# EED co-immunoprecipitation versus control IgG in mouse embryonic stem cells

EED is a core subunit of Polycomb Repressive Complex 2 (PRC2). It binds H3K27me3 and stimulates the methyltransferase EZH2, so PRC2 can spread this repressive mark over CpG-rich promoters of developmental genes. Whole-cell lysates of wild-type mouse embryonic stem cells were immunoprecipitated with an anti-EED antibody or with non-specific IgG, and the bound proteins were compared by label-free mass spectrometry.

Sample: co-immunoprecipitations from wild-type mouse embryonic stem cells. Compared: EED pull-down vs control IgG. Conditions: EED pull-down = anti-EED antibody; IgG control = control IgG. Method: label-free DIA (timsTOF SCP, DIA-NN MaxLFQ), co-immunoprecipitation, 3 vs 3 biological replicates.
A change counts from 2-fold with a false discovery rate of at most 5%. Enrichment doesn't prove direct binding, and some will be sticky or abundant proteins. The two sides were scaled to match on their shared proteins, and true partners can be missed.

Of 189 proteins tested, 83 were enriched.

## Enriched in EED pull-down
* Serine/arginine repetitive matrix protein 2 (Srrm2) [Q8BTI8]: 17×, 3/3 agree
* Large ribosomal subunit protein eL18 (Rpl18) [P35980]: 17×, 3/3 agree
* Serine/arginine-rich splicing factor 6 (Srsf6) [Q3TWW8]: 12×, 3/3 agree
* Large ribosomal subunit protein eL6 (Rpl6) [P47911]: 10×, 3/3 agree
* Serine/arginine-rich splicing factor 7 (Srsf7) [Q8BL97]: 10×, 3/3 agree
* Thyroid hormone receptor-associated protein 3 (Thrap3) [Q569Z6]: 8.9×, 3/3 agree
* Small ribosomal subunit protein uS5 (Rps2) [P25444]: 7.2×, 3/3 agree
* Serine/arginine-rich splicing factor 1 (Srsf1) [Q6PDM2]: 6.4×, 3/3 agree
* Zinc finger CCCH domain-containing protein 13 (Zc3h13) [E9Q784]: 6.3×, 3/3 agree
* Serine/arginine-rich splicing factor 2 (Srsf2) [Q62093]: 6.1×, 3/3 agree
* Pinin (Pnn) [O35691]: 6×, 3/3 agree
* Heterogeneous nuclear ribonucleoprotein L (Hnrnpl) [Q8R081]: 5.7×, 3/3 agree
* RNA binding motif protein, X-linked-like-1 (Rbmxl1) [Q91VM5]: 5.7×, 3/3 agree
* Large ribosomal subunit protein eL27 (Rpl27) [P61358]: 5.4×, 3/3 agree
* THO complex subunit 4 (Alyref) [O08583]: 5.2×, 3/3 agree
* Bcl-2-associated transcription factor 1 (Bclaf1) [Q8K019]: 5.2×, 3/3 agree
* Serine/arginine-rich splicing factor 3 (Srsf3) [P84104]: 5.2×, 3/3 agree
* Large ribosomal subunit protein eL8 (Rpl7a) [P12970]: 5.2×, 3/3 agree
* Nucleolin (Ncl) [P09405]: 5×, 3/3 agree
* Large ribosomal subunit protein eL13 (Rpl13) [P47963]: 4.5×, 3/3 agree
* AMP deaminase 2 (Ampd2) [Q9DBT5]: 4.3×, 3/3 agree
* Apoptotic chromatin condensation inducer in the nucleus (Acin1) [Q9JIX8]: 4×, 3/3 agree
* Large ribosomal subunit protein eL34 (Rpl34) [Q9D1R9]: 4×, 3/3 agree
* Nucleolar protein 56 (Nop56) [Q9D6Z1]: 3.8×, 3/3 agree
* Polymerase delta-interacting protein 3 (Poldip3) [Q8BG81]: 3.8×, 3/3 agree
* Treacle protein (Tcof1) [O08784]: 3.7×, 3/3 agree
* Large ribosomal subunit protein uL11 (Rpl12) [P35979]: 3.6×, 3/3 agree
* Small ribosomal subunit protein eS27 (Rps27) [Q6ZWU9]: 3.3×, 3/3 agree
* Large ribosomal subunit protein eL22 (Rpl22) [P67984]: 3.3×, 3/3 agree
* Large ribosomal subunit protein uL2 (Rpl8) [P62918]: 3.3×, 3/3 agree
* SERPINE1 mRNA-binding protein 1 (Serbp1) [Q9CY58]: 3.3×, 3/3 agree
* Small ribosomal subunit protein eS8 (Rps8) [P62242]: 3.1×, 3/3 agree
* Small ribosomal subunit protein uS12 (Rps23) [P62267]: 3.1×, 3/3 agree
* 28S rRNA (cytosine-C(5))-methyltransferase (Nop2) [Q922K7]: 3×, 3/3 agree
* Histone-binding protein RBBP4 (Rbbp4) [Q60972]: 3×, 3/3 agree
* Large ribosomal subunit protein uL15 (Rpl27a) [P14115]: 2.8×, 3/3 agree
* Large ribosomal subunit protein P2 (Rplp2) [P99027]: 2.8×, 3/3 agree
* Y-box-binding protein 1 (Ybx1) [P62960]: 2.7×, 3/3 agree
* Small ribosomal subunit protein eS6 (Rps6) [P62754]: 2.6×, 3/3 agree
* Large ribosomal subunit protein uL22 (Rpl17) [Q9CPR4]: 2.6×, 3/3 agree
* Serine/arginine repetitive matrix protein 1 (Srrm1) [Q52KI8]: 2.6×, 3/3 agree
* Heterogeneous nuclear ribonucleoproteins A2/B1 (Hnrnpa2b1) [O88569]: 2.5×, 3/3 agree
* Eukaryotic translation initiation factor 6 (Eif6) [O55135]: 2.5×, 3/3 agree
* Heterogeneous nuclear ribonucleoprotein U (Hnrnpu) [Q8VEK3]: 2.4×, 3/3 agree
* ATP-dependent RNA helicase DDX3X (Ddx3x) [Q62167]: 2.3×, 3/3 agree
* Small nuclear ribonucleoprotein G (Snrpg) [P62309]: 2.3×, 3/3 agree
* Transcription intermediary factor 1-beta (Trim28) [Q62318]: 2.3×, 3/3 agree
* Large ribosomal subunit protein uL14 (Rpl23) [P62830]: 2.2×, 3/3 agree
* RNA-binding protein 14 (Rbm14) [Q8C2Q3]: 2.2×, 3/3 agree
* Pericentriolar material 1 protein (Pcm1) [Q9R0L6]: 2.1×, 3/3 agree

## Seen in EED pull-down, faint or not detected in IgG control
* Protein Spindly (Spdl1) [Q923A2]: 3/3 replicates
* Large ribosomal subunit protein eL15 (Rpl15) [Q9CZM2]: 3/3 replicates
* Adenomatous polyposis coli protein (Apc) [Q61315]: 3/3 replicates
* Histone deacetylase complex subunit SAP18 (Sap18) [O55128]: 3/3 replicates
* Polycomb protein Suz12 (Suz12) [Q80U70]: 3/3 replicates
* Zinc finger protein AEBP2 (Aebp2) [Q9Z248]: 3/3 replicates
* Elongin BC and Polycomb repressive complex 2-associated protein (Epop) [Q7TNS8]: 3/3 replicates
* Decreased expression in renal and prostate cancer protein (Derpc) [P0CG14]: 3/3 replicates
* Protein transport protein Sec16A (Sec16a) [E9QAT4]: 3/3 replicates
* Histone-lysine N-methyltransferase EZH2 (Ezh2) [Q61188]: 3/3 replicates
* Polyadenylate-binding protein 2 (Pabpn1) [Q8CCS6]: 3/3 replicates
* Polycomb protein EED (Eed) [Q921E6]: 3/3 replicates
* Enhancer of rudimentary homolog (Erh) [P84089]: 3/3 replicates
* Fragile X messenger ribonucleoprotein 1 (Fmr1) [P35922]: 3/3 replicates
* Ribosomal RNA processing protein 1 homolog B (Rrp1b) [Q91YK2]: 3/3 replicates
* Large ribosomal subunit protein eL21 (Rpl21) [O09167]: 3/3 replicates
* La-related protein 1 (Larp1) [Q6ZQ58]: 3/3 replicates
* Polyadenylate-binding protein (Pabpc4) [A3KFU5]: 3/3 replicates
* Non-POU domain-containing octamer-binding protein (Nono) [Q99K48]: 3/3 replicates
* Insulin-like growth factor 2 mRNA-binding protein 1 (Igf2bp1) [O88477]: 3/3 replicates
* Heterogeneous nuclear ribonucleoprotein U-like protein 2 (Hnrnpul2) [Q00PI9]: 3/3 replicates
* Matrin-3 (Matr3) [Q8K310]: 3/3 replicates
* Large ribosomal subunit protein eL36 (Rpl36) [P47964]: 3/3 replicates
* Pre-mRNA-processing factor 40 homolog A (Prpf40a) [Q9R1C7]: 3/3 replicates
* Ras GTPase-activating protein-binding protein 1 (G3bp1) [P97855]: 3/3 replicates
* KH domain-containing, RNA-binding, signal transduction-associated protein 1 (Khdrbs1) [Q60749]: 3/3 replicates
* pre-rRNA 2'-O-ribose RNA methyltransferase FTSJ3 (Ftsj3) [Q9DBE9]: 3/3 replicates
* Small ribosomal subunit protein eS26 (Rps26) [P62855]: 3/3 replicates
* Protein PRRC2C (Prrc2c) [Q3TLH4]: 3/3 replicates
* Large ribosomal subunit protein eL28 (Rpl28) [P41105]: 3/3 replicates
* Ubiquitin-associated protein 2 (Ubap2) [Q91VX2]: 3/3 replicates
* Zinc finger CCCH domain-containing protein 14 (Zc3h14) [Q8BJ05]: 3/3 replicates
* TP53-binding protein 1 (Tp53bp1) [P70399]: 3/3 replicates

Besides EED itself, the core PRC2 components Ezh2 and Suz12 and the accessory subunits Aebp2 and Epop were detected only in the EED pull-downs. Many of the largest enrichments are SR splicing factors (Srsf1, Srsf2, Srsf6, Srrm2), ribosomal proteins and nucleolar proteins. These abundant RNA-binding proteins often co-purify through RNA bridging, so they should not be read as direct EED partners without further evidence.